**Myotubularin-related protein 12 (Mtmr12), Mus musculus**

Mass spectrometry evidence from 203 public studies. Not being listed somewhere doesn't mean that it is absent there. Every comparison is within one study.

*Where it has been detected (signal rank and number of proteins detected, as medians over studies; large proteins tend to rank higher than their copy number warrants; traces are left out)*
liver endothelial cells; no. 970 of 4100 (1 study)
bEnd.3 cells; no. 1200 of 5300 (2 studies, 600 to 1700)
liver sinusoidal endothelial cells; no. 1400 of 6500 (1 study)
T-cell blasts; no. 1600 of 4100 (1 study)
MutuDC cells; no. 2000 of 6400 (1 study)
naive CD4+ T cells; no. 1800 of 4200 (2 studies, 1700 to 1900)
gonadal white adipocytes; no. 2500 of 7600 (1 study)
oocytes; no. 2000 of 4700 (2 studies, 680 to 3400)
mast cells; no. 2400 of 6600 (1 study)
immortalized bone marrow-derived macrophages; no. 2100 of 5100 (1 study)
cerebral cortex; no. 2500 of 6600 (7 studies, 1900 to 3900)
Th2 cells; no. 2600 of 7200 (2 studies, 1700 to 3600)
reticulocytes; no. 1600 of 2500 (1 study)
hippocampus; no. 2600 of 5800 (15 studies, middle half 2300 to 3400)
glomeruli; no. 3400 of 9700 (1 study)
intestinal crypts; no. 2200 of 4100 (1 study)
MH22a cells; no. 2800 of 6300 (1 study)
cortical astrocytes; no. 2900 of 6500 (1 study)
prefrontal cortex; no. 2900 of 6300 (2 studies, 2400 to 3400)
activated CD4+ T cells; no. 2500 of 4600 (2 studies, 2100 to 3000)
naive CD8+ T cells; no. 2600 of 4700 (2 studies, 2300 to 2900)
forebrain; no. 3300 of 7600 (1 study)
B cells; no. 3100 of 6800 (2 studies, 2700 to 3600)
lung fibroblasts; no. 3300 of 7100 (1 study)
natural killer cells; no. 2600 of 4600 (2 studies)
nucleus pulposus; no. 2500 of 4300 (1 study)
lung; no. 3100 of 6500 (12 studies, middle half 2500 to 3600)
lung neutrophils; no. 2600 of 4200 (1 study)
glomerulus; no. 3200 of 6300 (3 studies, 3100 to 4100)
Hepa 1-6 cells; no. 3600 of 7800 (1 study)
thalamus; no. 3800 of 8800 (1 study)
dentate gyrus; no. 2800 of 4700 (1 study)
nucleus accumbens; no. 3000 of 5400 (1 study)
γδT17 cells; no. 3200 of 6100 (1 study)
paw skin; no. 3400 of 6900 (2 studies, 2400 to 4400)
femur; no. 3300 of 6200 (1 study)
embryonic stem cells; no. 3100 of 5600 (11 studies, middle half 2800 to 3300)
blood myeloid cells; no. 3300 of 6000 (1 study)
sciatic nerve; no. 3500 of 7000 (3 studies, 3000 to 3900)
N9 microglia; no. 3400 of 6300 (1 study)
CD4+ T cells; no. 3600 of 7100 (5 studies, 2600 to 5100)
embryonic fibroblasts; no. 3500 of 6800 (5 studies, 1600 to 5800)
heart; no. 3000 of 4900 (1 study)
CGR8 cells; no. 3400 of 6000 (1 study)
bone marrow neutrophils; no. 2900 of 4200 (1 study)
embryo head; no. 3800 of 7400 (1 study)
corpus callosum; no. 3200 of 5100 (2 studies, 2700 to 3600)
Ba/F3 cells; no. 3200 of 5300 (2 studies, 3200 to 3300)
kidney; no. 3500 of 6200 (10 studies, middle half 2700 to 4000)
blood progenitor cells; no. 4100 of 8300 (1 study)
spinal cord macrophages; no. 4200 of 8400 (1 study)
activated B cells; no. 4100 of 7800 (2 studies, 3400 to 4700)
NSC-34 cells; no. 3700 of 6300 (1 study)
preosteoclasts; no. 3500 of 5600 (1 study)
cytotoxic T cells; no. 3800 of 6700 (4 studies, 3700 to 4200)
striatum; no. 4200 of 7800 (3 studies, 2400 to 4900)
brain; no. 3800 of 6300 (16 studies, middle half 3000 to 4000)
T cells; no. 3700 of 6100 (3 studies, 2400 to 4600)
cortical neurons; no. 4400 of 8600 (1 study)
spleen; no. 4100 of 7400 (6 studies, 3200 to 4400)
spleen B cells; no. 3700 of 5900 (2 studies, 3600 to 3700)
spermatogonia; no. 4100 of 7300 (1 study)
pluripotent stem cells; no. 4000 of 7000 (1 study)
ileum; no. 3800 of 6100 (1 study)
colon epithelial cells; no. 4100 of 7300 (2 studies, 4100 to 4200)
intestine; no. 4300 of 8000 (1 study)
CD8+ T cells; no. 4000 of 6800 (7 studies, 3200 to 4500)
IMG microglial cells; no. 4400 of 8100 (1 study)
kidney tubules; no. 4000 of 6600 (1 study)
spermatocytes; no. 4100 of 7000 (1 study)
forearm bone; no. 3900 of 6400 (1 study)
bone marrow-derived macrophages; no. 3900 of 6400 (4 studies, 2800 to 4200)
proximal colon; no. 3800 of 5900 (1 study)
bone marrow; no. 4400 of 7600 (2 studies, 4200 to 4500)
cerebellum; no. 4100 of 6600 (3 studies, 3700 to 4500)
pelvis; no. 3900 of 6100 (1 study)
brain endothelial cells; no. 4000 of 6400 (2 studies, 3500 to 4600)
lymph node T cells; no. 4200 of 7000 (1 study)
microglia; no. 4200 of 6700 (2 studies, 4000 to 4300)
distal colon; no. 4000 of 6000 (1 study)
podocytes; no. 4500 of 7400 (1 study)
thymus; no. 4700 of 7900 (2 studies, 4500 to 4800)
pancreatic cancer cells; no. 4400 of 7100 (1 study)
mini-oocytes; no. 4100 of 6000 (1 study)
small intestine; no. 4100 of 6000 (2 studies, 3500 to 4700)
stomach; no. 4700 of 7700 (1 study)
hippocampal neurons; no. 4800 of 8000 (1 study)
primary myoblasts; no. 4100 of 6000 (1 study)
liver; no. 4600 of 7300 (14 studies, middle half 3700 to 4900)
somites; no. 4900 of 7800 (1 study)
fibroblasts; no. 4900 of 7900 (1 study)
anterior presomitic mesoderm; no. 4900 of 7800 (1 study)
kidney glomerulus; no. 5300 of 8800 (1 study)
testis; no. 5200 of 8400 (3 studies, 4400 to 5600)
thoracic aorta; no. 5100 of 7900 (1 study)
posterior presomitic mesoderm; no. 5300 of 7800 (1 study)
hepatoma cells; no. 5600 of 8600 (1 study)
spinal cord stem cell cultures; no. 5400 of 7700 (1 study)
visceral adipose tissue; no. 6100 of 8700 (1 study)
subcutaneous adipose tissue; no. 6100 of 8700 (1 study)

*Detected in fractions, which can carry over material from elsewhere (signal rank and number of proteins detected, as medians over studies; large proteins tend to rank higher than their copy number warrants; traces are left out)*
hippocampus, cytosol; no. 1500 of 7800 (1 study)
cerebral cortex, cytosol; no. 2000 of 8200 (1 study)

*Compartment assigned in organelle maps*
cytoplasm; liver

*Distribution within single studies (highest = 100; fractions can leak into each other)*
paw skin 100, sciatic nerve 74, dorsal root ganglion 21, dorsal spinal cord 18

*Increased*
immortalized mouse embryonic fibroblasts | Clpp knockout plus Lonp1 knockdown vs control | quantified only in CLPP KO + LONP1 KD (n=3)
46C mouse embryonic stem cells | 2i + LIF medium vs serum + LIF medium | 1.5× (n=2)
mini-gut organoids grown from mouse Lgr5+ intestinal stem cells in Matrigel | differentiated enterocyte-like state (Wnt inhibition with IWP-2) vs crypt-like state (Wnt stimulation with CHIR99021) | 1.8× (n=3)
mini-gut organoids grown in Matrigel from mouse Lgr5+ intestinal stem cells | differentiated (Wnt inhibition, IWP-2) vs crypt-like (Wnt stimulation, CHIR99021) | 1.8× (n=3)
liver of adult male CD2F1 mice | C26 tumour-bearing cachexia vs PBS control, both vehicle-treated | 1.8× (n=4)
sorted male germ cells from mouse testis | round spermatids vs late diplotene spermatocytes | 4.1× (n=3)
spleen of C57BL/6J mice | 4 weeks vs 1 week of age | 1.6× (n=10)

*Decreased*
primary B cells from mouse lymph nodes, activated in culture | LPS + IL-4 stimulation vs naive | 2.9× (n=3)
B cells purified from lymph nodes of adult C57BL/6 mice | anti-IgM (40 h) vs naive | 1.7× (n=3)
B cells purified from lymph nodes of adult C57BL/6 mice | anti-IgM + anti-CD40 (40 h) vs naive | 1.8× (n=3)
CD8+ T cells from wild-type mice | CD3/CD28 stimulation for 48 h vs not stimulated, Foxk1 knockout | 1.7× (n=4)
EpCAM+ colonic epithelial cells sorted from distal colon of C57BL/6 mice | wild-type C. rodentium-attached cells (6 dpi) vs uninfected | 1.6× (n=3)
EpCAM+ colonic epithelial cells sorted from distal colon of C57BL/6 mice | CRM12 C. rodentium-attached cells (6 dpi) vs uninfected | 1.6× (n=3)
mouse embryonic fibroblasts and early iPSC colonies during reprogramming with Yamanaka factors | CYLD-deficient vs wild-type, day 3 of reprogramming | quantified only in WT day 3 (n=3)
mouse embryonic stem cells (E14TG2a) differentiated towards epiblast-like cells | 24 h of epiblast-like cell induction vs untreated | 1.5× (n=4)
mouse embryonic stem cells (E14TG2a) differentiated towards epiblast-like cells | 48 h of epiblast-like cell induction vs untreated | 3× (n=4)
mouse embryonic stem cells (E14TG2a) differentiated towards epiblast-like cells | 72 h of epiblast-like cell induction vs untreated | 5.8× (n=4)
mouse E14Tg2a embryonic stem cells | serum/LIF steady state vs 2iL ground state | 2.1× (n=3)
mouse E14Tg2a embryonic stem cells | epiblast-like stem cells (72 h) vs 2iL ground state | 2.8× (n=3)
mouse E14Tg2a embryonic stem cells | 2iL to serum/LIF for 3 days vs 2iL | 2.4× (n=3)
mouse E14Tg2a embryonic stem cells | 2iL to serum/LIF for 7 days vs 2iL | 2.1× (n=3); this study has 2 more such comparisons
female 1.8 XX mouse embryonic stem cells | XO vs XX wild type | 2.7× (n=6)
female 1.8 XX mouse embryonic stem cells | Klhl13 and Dusp9 heterozygous deletion vs XX wild type | 2× (n=6)
mouse CCE embryonic stem cells | wild-type LSD1 rescue vs Lsd1 knockout | 1.3× (n=4)
mouse embryonic stem cell-derived gastruloids | 120 h vs 0 h | quantified only in 0 h (n=3)
mouse embryonic stem cell-derived gastruloids | 48 h vs 0 h | 2× (n=3)
mouse embryonic stem cell-derived gastruloids | 96 h vs 0 h | 2× (n=3)
intestinal epithelial cells isolated from the colon of mice | wild-type Citrobacter rodentium infection vs uninfected | 1.3× (n=2)
kidney of adult mice | unilateral ureteral obstruction vs sham operation | 1.6× (n=5)
whole lung of C57BL/6 mice | old (24 months) vs young (3 months) | quantified only in young (n=4)
oocytes isolated from mouse ovaries | postnatal day 5 vs day 2 | 5.1× (n=6)

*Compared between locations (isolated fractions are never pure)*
extracellular vesicles from mouse 4T1 breast cancer cells | MoVes vs large EVs | 2.3× lower (n=3)
Mus musculus | cerebellum vs frontal cortex | 1.6× lower (n=8)
Mus musculus | liver vs brain | 1.5× lower (n=2)
Mus musculus T-cell blasts | exosomes vs parental cell lysate | 3.3× higher (n=3)
Mus musculus T-cell blasts | TIS vs parental cell lysate | 4.8× higher (n=3)

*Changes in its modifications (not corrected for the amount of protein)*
S564 phosphorylation (Q80TA6): mouse Ba/F3 pro-B cells expressing JAK2 | EPO vs untreated, wild-type JAK2 | 2.7× lower (n=4)
S564 phosphorylation (Q80TA6): mouse embryonic stem cells (E14TG2a) differentiated towards epiblast-like cells | 6 h of epiblast-like cell induction vs untreated | 3.5× lower (n=4)
S564 phosphorylation (Q80TA6): mouse embryonic stem cells (E14TG2a) differentiated towards epiblast-like cells | 72 h of epiblast-like cell induction vs untreated | quantified only in 0 min (n=4)
S601 phosphorylation (Q80TA6): mouse Ba/F3 pro-B cells expressing JAK2 | JAK2 V617F vs wild-type JAK2, both untreated | quantified only in V617F untreated (n=4)